## Pseudomonas putida atpH ATP synthase subunit delta

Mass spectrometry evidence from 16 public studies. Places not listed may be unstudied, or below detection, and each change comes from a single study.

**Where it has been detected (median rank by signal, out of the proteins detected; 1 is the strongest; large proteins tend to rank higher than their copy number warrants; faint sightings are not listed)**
* cultured cells — rank 330 of 2000 (16 studies, middle half 260 to 370)

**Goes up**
* CRISPRi PP_0368+PP_0528+PP_0812 vs control strain — Pseudomonas putida KT2440 CRISPRi strains engineered for isoprenol production — 1.6× (n=3)
* CRISPRi PP_0368+PP_0751+PP_0812 vs control strain — Pseudomonas putida KT2440 CRISPRi strains engineered for isoprenol production — 1.6× (n=3)
* CRISPRi PP_0812+PP_0813+PP_1317 vs control strain — Pseudomonas putida KT2440 CRISPRi strains engineered for isoprenol production — 1.6× (n=3)
* CRISPRi PP_0812+PP_0813 vs control strain — Pseudomonas putida KT2440 CRISPRi strains engineered for isoprenol production — 1.6× (n=3); this study has 2 more such comparisons